Bacillus subtilis LexA repressor (lexA)

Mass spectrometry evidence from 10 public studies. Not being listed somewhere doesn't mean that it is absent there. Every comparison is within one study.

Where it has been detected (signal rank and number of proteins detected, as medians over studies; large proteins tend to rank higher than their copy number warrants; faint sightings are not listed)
• pellicle biofilm: #860 of 2500 (1 study)
• cultured cells: #740 of 1700 (6 studies, 450 to 1400)
• spores: #750 of 1800 (1 study)
• spores and germinating cells: #760 of 1500 (1 study)

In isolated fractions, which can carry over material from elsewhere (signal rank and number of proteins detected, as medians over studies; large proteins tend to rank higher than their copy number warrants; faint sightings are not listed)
• cultured cells, cytosol: #150 of 1100 (1 study)
• cultured cells, soluble fraction: #490 of 1700 (1 study)

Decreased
• 1 mM diamide for 1 h vs untreated control — cytosolic proteins of Bacillus subtilis 168 trp+ grown in Belitsky minimal medium — 5.1-fold (n=3)
• transition phase vs late exponential phase, (p)ppGpp0 ymcA double mutant — Bacillus subtilis 168 cells grown in LB — quantified only in ppGpp0 ΔymcA late exp. (n=4)